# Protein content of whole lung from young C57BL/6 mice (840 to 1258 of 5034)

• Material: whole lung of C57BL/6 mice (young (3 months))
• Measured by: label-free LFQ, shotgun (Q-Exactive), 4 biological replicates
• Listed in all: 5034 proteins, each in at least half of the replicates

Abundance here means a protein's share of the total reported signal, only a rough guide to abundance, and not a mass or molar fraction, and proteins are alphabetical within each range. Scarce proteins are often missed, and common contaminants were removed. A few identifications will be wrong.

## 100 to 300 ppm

| gene | accession | description |
| --- | --- | --- |
| Abcd3 | P55096 | ATP-binding cassette sub-family D member 3 |
| Acaca | Q5SWU9 | Acetyl-CoA carboxylase 1 |
| Acad9 | Q8JZN5 | Complex I assembly factor ACAD9, mitochondrial |
| Acot9 | Q9R0X4 | Acyl-coenzyme A thioesterase 9, mitochondrial |
| Acta1 | P68134 | Actin, alpha skeletal muscle |
| Ahnak2 | E9PYB0 |  |
| Aldh1a7 | O35945 | Aldehyde dehydrogenase, cytosolic 1 |
| Anpep | P97449 | Aminopeptidase N |
| Apmap | Q9D7N9 | Adipocyte plasma membrane-associated protein |
| Aqp1 | Q02013 | Aquaporin-1 |
| Arhgap31 | A6X8Z5 | Rho GTPase-activating protein 31 |
| Arpc5 | Q9CPW4 | Actin-related protein 2/3 complex subunit 5 |
| Atic | Q9CWJ9 | Bifunctional purine biosynthesis protein ATIC |
| Atl3 | Q91YH5 | Atlastin-3 |
| Atp5if1 | O35143 | ATPase inhibitor, mitochondrial |
| Atp6v1a | P50516 | V-type proton ATPase catalytic subunit A |
| Atp6v1b2 | P62814 | V-type proton ATPase subunit B, brain isoform |
| B2m | P01887 | Beta-2-microglobulin |
| C1qbp | O35658 | Complement component 1 Q subcomponent-binding protein, mitochondrial |
| Cacna2d1 | Q14BH8 | Cacna2d1 protein |
| Calcrl | Q9R1W5 | Calcitonin gene-related peptide type 1 receptor |
| Camk2d | Q6PHZ2 | Calcium/calmodulin-dependent protein kinase type II subunit delta |
| Capg | P24452 | Macrophage-capping protein |
| Capns1 | O88456 | Calpain small subunit 1 |
| Casq2 | O09161 | Calsequestrin-2 |
| Cast | P51125 | Calpastatin |
| Cbx5 | Q61686 | Chromobox protein homolog 5 |
| Cd47 | Q61735 | Leukocyte surface antigen CD47 |
| Cdc42bpb | Q7TT50 | Serine/threonine-protein kinase MRCK beta |
| Ces1c | P23953 | Carboxylesterase 1C |
| Cfl2 | P45591 | Cofilin-2 |
| Cgnl1 | Q6AW69 | Cingulin-like protein 1 |
| Ckmt2 | Q6P8J7 | Creatine kinase S-type, mitochondrial |
| Clip1 | Q922J3 | CAP-Gly domain-containing linker protein 1 |
| Cnn3 | Q9DAW9 | Calponin-3 |
| Cntrl | A2AL36 | Centriolin |
| Col14a1 | Q80X19 | Collagen alpha-1(XIV) chain |
| Col5a1 | O88207 | Collagen alpha-1(V) chain |
| Copb1 | Q9JIF7 | Coatomer subunit beta |
| Copb2 | O55029 | Coatomer subunit beta' |
| Cpsf6 | Q6NVF9 | Cleavage and polyadenylation specificity factor subunit 6 |
| Cyc1 | Q9D0M3 | Cytochrome c1, heme protein, mitochondrial |
| Cyfip1 | Q7TMB8 | Cytoplasmic FMR1-interacting protein 1 |
| Dag1 | Q62165 | Dystroglycan 1 |
| Dars1 | Q922B2 | Aspartate--tRNA ligase, cytoplasmic |
| Ddah1 | Q9CWS0 | N(G),N(G)-dimethylarginine dimethylaminohydrolase 1 |
| Ddb1 | Q3U1J4 | DNA damage-binding protein 1 |
| Ddx21 | Q9JIK5 | Nucleolar RNA helicase 2 |
| Ddx23 | D3Z0M9 | Probable ATP-dependent RNA helicase DDX23 |
| Ddx6 | P54823 | Probable ATP-dependent RNA helicase DDX6 |
| Dhrs4 | Q99LB2 | Dehydrogenase/reductase SDR family member 4 |
| Dkc1 | Q9ESX5 | H/ACA ribonucleoprotein complex subunit DKC1 |
| Dlg1 | Q811D0 | Disks large homolog 1 |
| Dmd | P11531 | Dystrophin |
| Dnaja2 | Q9QYJ0 | DnaJ homolog subfamily A member 2 |
| Dpt | Q9QZZ6 | Dermatopontin |
| Dync1i2 | O88487 | Cytoplasmic dynein 1 intermediate chain 2 |
| Dynll1 | P63168 | Dynein light chain 1, cytoplasmic |
| Eef1b | O70251 | Elongation factor 1-beta |
| Eif3b | Q8JZQ9 | Eukaryotic translation initiation factor 3 subunit B |
| Eif3c | Q8R1B4 | Eukaryotic translation initiation factor 3 subunit C |
| Eif3l | Q8QZY1 | Eukaryotic translation initiation factor 3 subunit L |
| Eif3m | Q99JX4 | Eukaryotic translation initiation factor 3 subunit M |
| Elavl1 | P70372 | ELAV-like protein 1 |
| Eln | P54320 | Elastin |
| Entpd1 | P55772 | Ectonucleoside triphosphate diphosphohydrolase 1 |
| Eppk1 | Q8R0W0 | Epiplakin |
| Esd | Q9R0P3 | S-formylglutathione hydrolase |
| Fkbp1a | P26883 | Peptidyl-prolyl cis-trans isomerase FKBP1A |
| Fkbp4 | P30416 | Peptidyl-prolyl cis-trans isomerase FKBP4 |
| Glod4 | Q9CPV4 | Glyoxalase domain-containing protein 4 |
| Gnai3 | Q9DC51 | Guanine nucleotide-binding protein G(i) subunit alpha-3 |
| Gnaq | P21279 | Guanine nucleotide-binding protein G(q) subunit alpha |
| Gng12 | Q9DAS9 | Guanine nucleotide-binding protein G(I)/G(S)/G(O) subunit gamma-12 |
| Got1 | P05201 | Aspartate aminotransferase, cytoplasmic |
| Gpx4 | O70325 | Phospholipid hydroperoxide glutathione peroxidase GPX4 |
| Gsta4 | P24472 | Glutathione S-transferase A4 |
| Hcfc1 | Q61191 | Host cell factor 1 |
| Hsd17b11 | Q9EQ06 | Estradiol 17-beta-dehydrogenase 11 |
| Hsd17b4 | P51660 | Peroxisomal multifunctional enzyme type 2 |
| Hspa2 | P17156 | Heat shock-related 70 kDa protein 2 |
| Ilf3 | Q9Z1X4 | Interleukin enhancer-binding factor 3 |
| Itga3 | Q62470 | Integrin alpha-3 |
| Khsrp | Q3U0V1 | Far upstream element-binding protein 2 |
| Letm1 | Q9Z2I0 | Mitochondrial proton/calcium exchanger protein |
| Lrp1 | Q91ZX7 | Prolow-density lipoprotein receptor-related protein 1 |
| Lrrfip1 | Q3UZ39 | Leucine-rich repeat flightless-interacting protein 1 |
| Magoh/Magohb | P61327 | Protein mago nashi homolog |
| Mccc1 | Q99MR8 | Methylcrotonoyl-CoA carboxylase subunit alpha, mitochondrial |
| Mmrn2 | A6H6E2 | Multimerin-2 |
| Mpo | P11247 | Myeloperoxidase |
| Mta2 | Q9R190 | Metastasis-associated protein MTA2 |
| Mtch2 | Q791V5 | Mitochondrial carrier homolog 2 |
| Mtco2 | P00405 | Cytochrome c oxidase subunit 2 |
| Mug1 | P28665 | Murinoglobulin-1 |
| Mybbp1a | Q7TPV4 | Myb-binding protein 1A |
| Myl12a | Q6ZWQ9 | Myosin, light chain 12A, regulatory, non-sarcomeric |
| Myo5b | P21271 | Unconventional myosin-Vb |
| Myoz2 | Q9JJW5 | Myozenin-2 |
| Naca | P70670 | Nascent polypeptide-associated complex subunit alpha, muscle-specific form |
| Napa | Q9DB05 | Alpha-soluble NSF attachment protein |
| Naxd | Q9CZ42 | ATP-dependent (S)-NAD(P)H-hydrate dehydratase |
| Naxe | Q8K4Z3 | NAD(P)H-hydrate epimerase |
| Ndufa8 | Q9DCJ5 | NADH dehydrogenase [ubiquinone] 1 alpha subcomplex subunit 8 |
| Ndufa9 | Q9DC69 | NADH dehydrogenase [ubiquinone] 1 alpha subcomplex subunit 9, mitochondrial |
| Ndufab1 | Q9CR21 | Acyl carrier protein, mitochondrial |
| Nebl | B7ZCI2 | Nebulette |
| Nipsnap2 | O55126 | Protein NipSnap homolog 2 |
| Nostrin | Q6WKZ7 | Nostrin |
| Nrp1 | P97333 | Neuropilin-1 |
| Nucb1 | Q02819 | Nucleobindin-1 |
| Nup155 | Q99P88 | Nuclear pore complex protein Nup155 |
| Nup210 | Q9QY81 | Nuclear pore membrane glycoprotein 210 |
| Obscn | E9QQ96 | non-specific serine/threonine protein kinase |
| Opa1 | P58281 | Dynamin-like GTPase OPA1, mitochondrial |
| Pa2g4 | P50580 | Proliferation-associated protein 2G4 |
| Paat | Q9D2Q3 | ATPase PAAT |
| Pafah1b1 | P63005 | Platelet-activating factor acetylhydrolase IB subunit beta |
| Pak2 | Q8CIN4 | Serine/threonine-protein kinase PAK 2 |
| Pcbp1 | P60335 | Poly(rC)-binding protein 1 |
| Pdha1 | P35486 | Pyruvate dehydrogenase E1 component subunit alpha, somatic form, mitochondrial |
| Pecam1 | Q08481 | Platelet endothelial cell adhesion molecule |
| Phb2 | O35129 | Prohibitin-2 |
| Plvap | Q91VC4 | Plasmalemma vesicle-associated protein |
| Plxdc2 | Q9DC11 | Plexin domain-containing protein 2 |
| Pnp | P23492 | Purine nucleoside phosphorylase |
| Poc5 | Q9DBS8 | Centrosomal protein POC5 |
| Polr2a | P08775 | DNA-directed RNA polymerase II subunit RPB1 |
| Pon1 | P52430 | Serum paraoxonase/arylesterase 1 |
| Ppp1ca | P62137 | Serine/threonine-protein phosphatase PP1-alpha catalytic subunit |
| Ppp2cb | P62715 | Serine/threonine-protein phosphatase 2A catalytic subunit beta isoform |
| Prep | Q9QUR6 | Prolyl endopeptidase |
| Prkaca | P05132 | cAMP-dependent protein kinase catalytic subunit alpha |
| Prpf6 | Q91YR7 | Pre-mRNA-processing factor 6 |
| Psap | Q3UE29 | Prosaposin |
| Psip1 | Q99JF8 | PC4 and SFRS1-interacting protein |
| Psma1 | Q9R1P4 | Proteasome subunit alpha type-1 |
| Psma2 | P49722 | Proteasome subunit alpha type-2 |
| Psmd12 | Q3U8F5 | 26S proteasome non-ATPase regulatory subunit 12 |
| Psmd3 | P14685 | 26S proteasome non-ATPase regulatory subunit 3 |
| Pxn | Q8VI36 | Paxillin |
| Pyhin1 | Q8BV49 | Pyrin and HIN domain-containing protein 1 |
| Q7TS98 | Q7TS98 | Anti-colorectal carcinoma light chain |
| Rab2a | P53994 | Ras-related protein Rab-2A |
| Rap1a | P62835 | Ras-related protein Rap-1A |
| Rap2a | Q80ZJ1 | Ras-related protein Rap-2a |
| Rbbp7 | Q60973 | Histone-binding protein RBBP7 |
| Rbm3 | O89086 | RNA-binding protein 3 |
| Rbp1 | Q00915 | Retinol-binding protein 1 |
| Rpl13 | P47963 | Large ribosomal subunit protein eL13 |
| Rpl18a | P62717 | Large ribosomal subunit protein eL20 |
| Rpl19 | P84099 | Large ribosomal subunit protein eL19 |
| Rpl21 | O09167 | Large ribosomal subunit protein eL21 |
| Rpl23 | P62830 | Large ribosomal subunit protein uL14 |
| Rpl27 | P61358 | Large ribosomal subunit protein eL27 |
| Rpl28 | P41105 | Large ribosomal subunit protein eL28 |
| Rpl30 | P62889 | Large ribosomal subunit protein eL30 |
| Rpl32 | P62911 | Large ribosomal subunit protein eL32 |
| Rps15 | P62843 | Small ribosomal subunit protein uS19 |
| Rps21 | Q9CQR2 | Small ribosomal subunit protein eS21 |
| Rps28 | P62858 | Small ribosomal subunit protein eS28 |
| Ruvbl2 | Q9WTM5 | RuvB-like 2 |
| Safb | D3YXK2 | Scaffold attachment factor B1 |
| Sarnp | Q9D1J3 | SAP domain-containing ribonucleoprotein |
| Septin8 | Q8CHH9 | Septin-8 |
| Serpina1b | Q3KQQ4 | Serpina1a protein |
| Set | Q9EQU5 | Protein SET |
| Sf3a3 | Q9D554 | Splicing factor 3A subunit 3 |
| Sfxn3 | Q91V61 | Sideroflexin-3 |
| Sh3bgrl | Q9JJU8 | Adapter Sh3bgrl |
| Sh3gl1 | Q62419 | Endophilin-A2 |
| Skp1 | Q9WTX5 | S-phase kinase-associated protein 1 |
| Skt | A2AQ25 | Sickle tail protein |
| Slc25a12 | Q8BH59 | Electrogenic aspartate/glutamate antiporter SLC25A12, mitochondrial |
| Slc25a24 | Q8BMD8 | Mitochondrial adenyl nucleotide antiporter SLC25A24 |
| Slc4a1 | P04919 | Band 3 anion transport protein |
| Snap23 | O09044 | Synaptosomal-associated protein 23 |
| Snrnp70 | Q62376 | U1 small nuclear ribonucleoprotein 70 kDa |
| Snrpb/Snrpn | P27048 | Small nuclear ribonucleoprotein-associated protein B |
| Snu13 | Q9D0T1 | NHP2-like protein 1 |
| Son | Q9QX47 | Protein SON |
| Sp100 | O35892 | Nuclear autoantigen Sp-100 |
| Spata6 | Q3U6K5 | Spermatogenesis-associated protein 6 |
| Srl | Q7TQ48 | Sarcalumenin |
| Srrm2 | Q8BTI8 | Serine/arginine repetitive matrix protein 2 |
| St13 | Q99L47 | Hsc70-interacting protein |
| Stom | P54116 | Stomatin |
| Sun1 | Q9D666 | SUN domain-containing protein 1 |
| Syncrip | Q7TMK9 | Heterogeneous nuclear ribonucleoprotein Q |
| Thbs1 | P35441 | Thrombospondin-1 |
| Tinag | Q9WUR0 | Tubulointerstitial nephritis antigen-like |
| Tmem43 | Q9DBS1 | Transmembrane protein 43 |
| Tmod2 | Q9JKK7 | Tropomodulin-2 |
| Tnks1bp1 | P58871 | 182 kDa tankyrase-1-binding protein |
| Tnnt3 | Q9QZ47 | Troponin T, fast skeletal muscle |
| Tns3 | Q5SSZ5 | Tensin-3 |
| Tpt1 | P63028 | Translationally-controlled tumor protein |
| Tubb6 | Q922F4 | Tubulin beta-6 chain |
| Ube2n | P61089 | Ubiquitin-conjugating enzyme E2 N |
| Ybx1 | P62960 | Y-box-binding protein 1 |

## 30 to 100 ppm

| gene name | protein id | protein |
| --- | --- | --- |
| Ablim3 | Q69ZX8 | Actin-binding LIM protein 3 |
| Acaa1a | Q921H8 | 3-ketoacyl-CoA thiolase A, peroxisomal |
| Acadsb | Q9DBL1 | Short/branched chain specific acyl-CoA dehydrogenase, mitochondrial |
| Acot13 | Q9CQR4 | Acyl-coenzyme A thioesterase 13 |
| Acot7 | Q91V12 | Cytosolic acyl coenzyme A thioester hydrolase |
| Acsl5 | Q8JZR0 | Long-chain-fatty-acid--CoA ligase 5 |
| Actl6a | Q9Z2N8 | Actin-like protein 6A |
| Adipoq | Q60994 | Adiponectin |
| Agfg1 | Q8K2K6 | Arf-GAP domain and FG repeat-containing protein 1 |
| Ahsg | P29699 | Alpha-2-HS-glycoprotein |
| Akr1b10 | G5E895 | aldose reductase |
| Aldh7a1 | Q9DBF1 | Alpha-aminoadipic semialdehyde dehydrogenase |
| Aldh9a1 | Q9JLJ2 | 4-trimethylaminobutyraldehyde dehydrogenase |
| Alox12 | P39655 | Polyunsaturated fatty acid lipoxygenase ALOX12 |
| Amot | Q8VHG2 | Angiomotin |
| Ap3b1 | Q9Z1T1 | AP-3 complex subunit beta-1 |
| Api5 | O35841 | Apoptosis inhibitor 5 |
| Apool | Q78IK4 | MICOS complex subunit Mic27 |
| Aqp5 | Q9WTY4 | Aquaporin-5 |
| Arhgef7 | Q9ES28 | Rho guanine nucleotide exchange factor 7 |
| Arrb1 | Q8BWG8 | Beta-arrestin-1 |
| Asah1 | Q9WV54 | Acid ceramidase |
| Asph | Q8BSY0 | Aspartyl/asparaginyl beta-hydroxylase |
| Ass1 | P16460 | Argininosuccinate synthase |
| Atp2a3 | Q64518 | Sarcoplasmic/endoplasmic reticulum calcium ATPase 3 |
| Atrx | Q61687 | Transcriptional regulator ATRX |
| Cab39 | Q06138 | Calcium-binding protein 39 |
| Cacybp | Q9CXW3 | Calcyclin-binding protein |
| Capn1 | O35350 | Calpain-1 catalytic subunit |
| Caprin1 | Q60865 | Caprin-1 |
| Ccar1 | Q8CH18 | Cell division cycle and apoptosis regulator protein 1 |
| Cd34 | Q64314 | Hematopoietic progenitor cell antigen CD34 |
| Cdh13 | Q9WTR5 | Cadherin-13 |
| Cfh | P06909 | Complement factor H |
| Chchd3 | Q9CRB9 | MICOS complex subunit Mic19 |
| Clint1 | Q99KN9 | Clathrin interactor 1 |
| Cmpk1 | Q9DBP5 | UMP-CMP kinase |
| Col18a1 | P39061 | Collagen alpha-1(XVIII) chain |
| Copg1 | Q9QZE5 | Coatomer subunit gamma-1 |
| Coro1b | Q9WUM3 | Coronin-1B |
| Csnk2a1 | Q60737 | Casein kinase II subunit alpha |
| Cstb | Q62426 | Cystatin-B |
| Ctsb | P10605 | Cathepsin B |
| Cycs | P62897 | Cytochrome c, somatic |
| Dbt | P53395 | Lipoamide acyltransferase component of branched-chain alpha-keto acid dehydrogenase complex, mitochondrial |
| Dnaja1 | P63037 | DnaJ homolog subfamily A member 1 |
| Dnajb11 | Q99KV1 | DnaJ homolog subfamily B member 11 |
| Dnajc9 | Q91WN1 | DnaJ homolog subfamily C member 9 |
| Dnm1l | Q8K1M6 | Dynamin-1-like protein |
| Dock7 | Q8R1A4 | Dedicator of cytokinesis protein 7 |
| Dync1li1 | Q8R1Q8 | Cytoplasmic dynein 1 light intermediate chain 1 |
| Eea1 | Q8BL66 | Early endosome antigen 1 |
| Efemp1 | Q8BPB5 | EGF-containing fibulin-like extracellular matrix protein 1 |
| Eif1 | P48024 | Eukaryotic translation initiation factor 1 |
| Eif2s1 | Q6ZWX6 | Eukaryotic translation initiation factor 2 subunit 1 |
| Eif3d | O70194 | Eukaryotic translation initiation factor 3 subunit D |
| Eif3e | P60229 | Eukaryotic translation initiation factor 3 subunit E |
| Eif3f | Q9DCH4 | Eukaryotic translation initiation factor 3 subunit F |
| Eif3i | Q9QZD9 | Eukaryotic translation initiation factor 3 subunit I |
| Eif3j1/Eif3j2 | Q3UGC7 | Eukaryotic translation initiation factor 3 subunit J-A |
| Eif4a2 | P10630 | Eukaryotic initiation factor 4A-II |
| Eloc | P83940 | Elongin-C |
| Eps15 | P42567 | Epidermal growth factor receptor substrate 15 |
| Eps15l1 | Q60902 | Epidermal growth factor receptor substrate 15-like 1 |
| Epx | P49290 | Eosinophil peroxidase |
| F13a1 | Q8BH61 | Coagulation factor XIII A chain |
| Fnbp1l | Q8K012 | Formin-binding protein 1-like |
| Gbp2 | Q9Z0E6 | Guanylate-binding protein 2 |
| Glipr2 | Q9CYL5 | Golgi-associated plant pathogenesis-related protein 1 |
| Gm20441 | G3UYJ7 | glutathione transferase |
| Gnao1 | P18872 | Guanine nucleotide-binding protein G(o) subunit alpha |
| Gng11 | P61953 | Guanine nucleotide-binding protein G(I)/G(S)/G(O) subunit gamma-11 |
| Gng2 | P63213 | Guanine nucleotide-binding protein G(I)/G(S)/G(O) subunit gamma-2 |
| Gpd1 | P13707 | Glycerol-3-phosphate dehydrogenase [NAD(+)], cytoplasmic |
| Grb2 | Q60631 | Growth factor receptor-bound protein 2 |
| Gsr | P47791 | Glutathione reductase, mitochondrial |
| Gucy1a1 | Q9ERL9 | Guanylate cyclase soluble subunit alpha-1 |
| H2-D1/H2-L | P01899 | H-2 class I histocompatibility antigen, D-B alpha chain |
| H2-K1 | P01901 | H-2 class I histocompatibility antigen, K-B alpha chain |
| H2bu2/H2bc26 | Q9D2U9 | H2B.U histone 2 |
| Hdgfl3 | Q9JMG7 | Hepatoma-derived growth factor-related protein 3 |
| Hibadh | Q99L13 | 3-hydroxyisobutyrate dehydrogenase, mitochondrial |
| Hmcn1 | D3YXG0 | Hemicentin-1 |
| Hmga1 | P17095 | High mobility group protein HMG-I/HMG-Y |
| Hmgn2 | P09602 | Non-histone chromosomal protein HMG-17 |
| Hnrnpul1 | Q8VDM6 | Heterogeneous nuclear ribonucleoprotein U-like protein 1 |
| Hsd17b12 | O70503 | Very-long-chain 3-oxoacyl-CoA reductase |
| Iars2 | Q8BIJ6 | Isoleucine--tRNA ligase, mitochondrial |
| Idh3g | P70404 | Isocitrate dehydrogenase [NAD] subunit gamma 1, mitochondrial |
| Igfbp7 | Q61581 | Insulin-like growth factor-binding protein 7 |
| Ik | Q9Z1M8 | Protein Red |
| Ilf2 | Q9CXY6 | Interleukin enhancer-binding factor 2 |
| Itpr3 | P70227 | Inositol 1,4,5-trisphosphate-gated calcium channel ITPR3 |
| Jcad | Q5DTX6 | Junctional cadherin 5-associated protein |
| Kars1 | Q99MN1 | Lysine--tRNA ligase |
| Kgd4 | Q9CQX8 | Alpha-ketoglutarate dehydrogenase component 4 |
| Lgals9 | O08573 | Galectin-9 |
| Lman1 | Q9D0F3 | Protein ERGIC-53 |
| Lonp1 | Q8CGK3 | Lon protease homolog, mitochondrial |
| Lrpap1 | P55302 | Alpha-2-macroglobulin receptor-associated protein |
| Lrrc59 | Q922Q8 | Leucine-rich repeat-containing protein 59 |
| Luc7l2 | Q7TNC4 | Putative RNA-binding protein Luc7-like 2 |
| Magi1 | Q6RHR9 | Membrane-associated guanylate kinase, WW and PDZ domain-containing protein 1 |
| Manf | Q9CXI5 | Mesencephalic astrocyte-derived neurotrophic factor |
| Mapre2 | Q8R001 | Microtubule-associated protein RP/EB family member 2 |
| Mbp | P04370 | Myelin basic protein |
| Mccc2 | Q3ULD5 | Methylcrotonoyl-CoA carboxylase beta chain, mitochondrial |
| Mcpt4 | P21812 | Mast cell protease 4 |
| Mfge8 | P21956 | Lactadherin |
| Misp3 | A0A087WQ89 | MISP family member 3 |
| Mndal | D0QMC3 | Myeloid cell nuclear differentiation antigen-like protein |
| Mtdh | Q80WJ7 | Protein LYRIC |
| Mtpn | P62774 | Myotrophin |
| Nampt | Q99KQ4 | Nicotinamide phosphoribosyltransferase |
| Nap1l1 | P28656 | Nucleosome assembly protein 1-like 1 |
| Ndufs2 | Q91WD5 | NADH dehydrogenase [ubiquinone] iron-sulfur protein 2, mitochondrial |
| Ndufs6 | P52503 | NADH dehydrogenase [ubiquinone] iron-sulfur protein 6, mitochondrial |
| Nedd4 | P46935 | E3 ubiquitin-protein ligase NEDD4 |
| Npepps | Q11011 | Puromycin-sensitive aminopeptidase |
| Nppa | P05125 | Natriuretic peptides A |
| Nsf | P46460 | Vesicle-fusing ATPase |
| Nsfl1c | Q9CZ44 | NSFL1 cofactor p47 |
| Numb | Q9QZS3 | Protein numb homolog |
| Nup98 | Q6PFD9 | Nuclear pore complex protein Nup98-Nup96 |
| Nxf1 | Q99JX7 | Nuclear RNA export factor 1 |
| Ocln | Q61146 | Occludin |
| Ostf1 | Q62422 | Osteoclast-stimulating factor 1 |
| Palm | Q9Z0P4 | Paralemmin-1 |
| Pccb | Q99MN9 | Propionyl-CoA carboxylase beta chain, mitochondrial |
| Pcyox1 | Q9CQF9 | Prenylcysteine oxidase 1 |
| Pde5a | Q8CG03 | cGMP-specific 3',5'-cyclic phosphodiesterase |
| Pdgfrb | P05622 | Platelet-derived growth factor receptor beta |
| Pdxk | Q8K183 | Pyridoxal kinase |
| Pdzd2 | E9Q1M1 | PDZ domain-containing protein 2 |
| Pea15 | Q62048 | Astrocytic phosphoprotein PEA-15 |
| Pgm2 | Q7TSV4 | Phosphopentomutase |
| Pgm5 | Q8BZF8 | Phosphoglucomutase-like protein 5 |
| Phldb2 | Q8K1N2 | Pleckstrin homology-like domain family B member 2 |
| Pitpna | P53810 | Phosphatidylinositol transfer protein alpha isoform |
| Pkp2 | Q9CQ73 | Plakophilin-2 |
| Plg | P20918 | Plasminogen |
| Plin3 | Q9DBG5 | Perilipin-3 |
| Plxnb1 | Q8CJH3 | Plexin-B1 |
| Pnn | O35691 | Pinin |
| Polr2b | Q8CFI7 | DNA-directed RNA polymerase II subunit RPB2 |
| Ppid | Q9CR16 | Peptidyl-prolyl cis-trans isomerase D |
| Ppp1r12b | Q8BG95 | Protein phosphatase 1 regulatory subunit 12B |
| Ppp1r9b | Q6R891 | Neurabin-2 |
| Prkar1a | Q9DBC7 | cAMP-dependent protein kinase type I-alpha regulatory subunit |
| Prkcsh | O08795 | Glucosidase 2 subunit beta |
| Prpf40a | Q9R1C7 | Pre-mRNA-processing factor 40 homolog A |
| Psma3 | O70435 | Proteasome subunit alpha type-3 |
| Psma4 | Q9R1P0 | Proteasome subunit alpha type-4 |
| Psmb1 | O09061 | Proteasome subunit beta type-1 |
| Psmc2 | P46471 | 26S proteasome regulatory subunit 7 |
| Psmc3 | O88685 | 26S proteasome regulatory subunit 6A |
| Psmc4 | P54775 | 26S proteasome regulatory subunit 6B |
| Psmc5 | P62196 | 26S proteasome regulatory subunit 8 |
| Psmd1 | Q3TXS7 | 26S proteasome non-ATPase regulatory subunit 1 |
| Psmd13 | Q9WVJ2 | 26S proteasome non-ATPase regulatory subunit 13 |
| Ptges3 | Q9R0Q7 | Prostaglandin E synthase 3 |
| Ptgis | O35074 | Prostacyclin synthase |
| Ptpn6 | P29351 | Tyrosine-protein phosphatase non-receptor type 6 |
| Puf60 | Q3UEB3 | Poly(U)-binding-splicing factor PUF60 |
| Pxdn | Q3UQ28 | Peroxidasin homolog |
| Rad21 | Q61550 | Double-strand-break repair protein rad21 homolog |
| Rala | P63321 | Ras-related protein Ral-A |
| Rbm8a | Q9CWZ3 | RNA-binding protein 8A |
| Rcc1 | Q6PFB2 | Regulator of chromosome condensation |
| Rmdn2 | Q8BSE0 | Regulator of microtubule dynamics protein 2 |
| Rpl37a | P61514 | Large ribosomal subunit protein eL43 |
| Rpl38 | Q9JJI8 | Large ribosomal subunit protein eL38 |
| Rps10 | P63325 | Small ribosomal subunit protein eS10 |
| Rps24 | P62849 | Small ribosomal subunit protein eS24 |
| Rps6ka1 | P18653 | Ribosomal protein S6 kinase alpha-1 |
| Rras2 | P62071 | Ras-related protein R-Ras2 |
| RTRAF | Q9CQE8 | RNA transcription, translation and transport factor protein |
| S100a4 | P07091 | Protein S100-A4 |
| Sacm1l | Q9EP69 | Phosphatidylinositol-3-phosphatase SAC1 |
| Sarg | Q8BI29 | Specifically androgen-regulated gene protein |
| Sars1 | P26638 | Serine--tRNA ligase, cytoplasmic |
| Sec22b | O08547 | Vesicle-trafficking protein SEC22b |
| Sec31a | Q3UPL0 | Protein transport protein Sec31A |
| Septin4 | P28661 | Septin-4 |
| Serbp1 | Q3UEI6 | Hyaluronan/mRNA-binding protein domain-containing protein |
| Sftpc | P21841 | Surfactant protein C |
| Sgcd | P82347 | Delta-sarcoglycan |
| Slc25a1 | Q8JZU2 | Tricarboxylate transport protein, mitochondrial |
| Slk | O54988 | STE20-like serine/threonine-protein kinase |
| Smarca2 | Q6DIC0 | SWI/SNF-related matrix-associated actin-dependent regulator of chromatin subfamily A member 2 |
| Snrnp40 | Q6PE01 | U5 small nuclear ribonucleoprotein 40 kDa protein |
| Snrpa | Q62189 | U1 small nuclear ribonucleoprotein A |
| Snrpa1 | P57784 | U2 small nuclear ribonucleoprotein A' |
| Snw1 | Q9CSN1 | SNW domain-containing protein 1 |
| Snx5 | Q9D8U8 | Sorting nexin-5 |
| Specc1 | A0A0J9YUR2 | Sperm antigen with calponin homology and coiled-coil domains 1 |
| Spr | Q64105 | Sepiapterin reductase |
| Srrt | Q99MR6 | Serrate RNA effector molecule homolog |
| Stk24 | Q99KH8 | Serine/threonine-protein kinase 24 |
| Sumo2 | P61957 | Small ubiquitin-related modifier 2 |
| Swap70 | Q6A028 | Switch-associated protein 70 |
| Synpo | Q3TA13 | Synaptopodin |
| Tnni2 | P13412 | Troponin I, fast skeletal muscle |
| Tpd52l2 | Q9CYZ2 | Tumor protein D54 |
| Tra2b | P62996 | Transformer-2 protein homolog beta |
| Twf2 | Q9Z0P5 | Twinfilin-2 |
| U2surp | Q6NV83 | U2 snRNP-associated SURP motif-containing protein |
| Ube2l3 | P68037 | Ubiquitin-conjugating enzyme E2 L3 |
| Ugp2 | Q3U548 | UTP--glucose-1-phosphate uridylyltransferase |
| Uqcrq | Q9CQ69 | Cytochrome b-c1 complex subunit 8 |
| Usp39 | Q3TIX9 | Ubiquitin carboxyl-terminal hydrolase 39 |
| Usp5 | P56399 | Ubiquitin carboxyl-terminal hydrolase 5 |
| Vamp3 | P63024 | Vesicle-associated membrane protein 3 |
| Vamp8 | O70404 | Vesicle-associated membrane protein 8 |
| Vars1 | Q9Z1Q9 | Valine--tRNA ligase |
| Vps29 | Q9QZ88 | Vacuolar protein sorting-associated protein 29 |
| Xpo1 | Q6P5F9 | Exportin-1 |
| Yars1 | Q91WQ3 | Tyrosine--tRNA ligase, cytoplasmic |
| Znf512 | Q69Z99 | Zinc finger protein 512 |